# Arabidopsis thaliana At3g02220, Small acidic-like protein [AT3G02220]

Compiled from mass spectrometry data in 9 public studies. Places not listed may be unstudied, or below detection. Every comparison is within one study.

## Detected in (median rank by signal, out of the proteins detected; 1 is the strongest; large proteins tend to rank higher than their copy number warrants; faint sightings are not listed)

  embryo  rank 1100 of 1900 (1 study)
  mature pollen  rank 1800 of 3700 (1 study)
  whole plant  rank 3200 of 8500 (2 studies, 2300 to 4100)
  seedling  rank 2700 of 5000 (3 studies, 2000 to 2900)

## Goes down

  carbon starvation vs control with carbon — Arabidopsis thaliana Col-0 plants — quantified only in control (n=4)
  nitrogen starvation vs control with nitrogen, in atg5 knockout — Arabidopsis thaliana plants — 1.5-fold (n=4)
  nitrogen starvation vs control with nitrogen, in atg8 nine-gene mutant — Arabidopsis thaliana plants — 1.7-fold (n=4)

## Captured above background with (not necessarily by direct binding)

  histone H2B-TurboID pull-down vs nuclear TurboID-YFP control — biotin-labelled streptavidin pull-downs from transgenic Arabidopsis thaliana seedlings expressing nuclear TurboID-YFP — 2.9-fold (n=3)
  RSB-TurboID pull-down vs YFP-TurboID control — streptavidin pull-downs from biotin-treated Arabidopsis thaliana seedlings expressing TurboID fusions — 3.5-fold (n=3)